## PBANKA_0302500 (hexose transporter) in Plasmodium berghei

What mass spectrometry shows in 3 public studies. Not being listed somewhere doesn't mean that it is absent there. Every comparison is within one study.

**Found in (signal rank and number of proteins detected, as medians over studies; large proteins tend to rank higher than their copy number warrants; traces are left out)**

schizonts: rank 50 of 1800 (1 study)
zygotes: rank 200 of 1200 (1 study)
salivary gland (Anopheles gambiae with Plasmodium berghei): rank 1800 of 3000 (1 study)

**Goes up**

salivary glands of adult female Anopheles gambiae mosquitoes; Plasmodium berghei infection vs uninfected: quantified only in P. berghei infected (n=3)